PF3D7_1412600, Deoxyhypusine synthase, Plasmodium falciparum

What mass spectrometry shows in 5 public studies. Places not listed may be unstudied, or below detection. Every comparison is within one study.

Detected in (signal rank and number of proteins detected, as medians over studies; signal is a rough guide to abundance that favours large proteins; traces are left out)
• asexual blood stage (Plasmodium falciparum with Homo sapiens)  rank 890 of 5900 (1 study)
• cultured cells  rank 1100 of 3800 (2 studies, 880 to 1300)
• cultured cells (Plasmodium falciparum with Homo sapiens)  rank 1100 of 2600 (1 study)
• stage V gametocytes  rank 1100 of 2300 (1 study)
• gametocytes  rank 3200 of 4700 (1 study)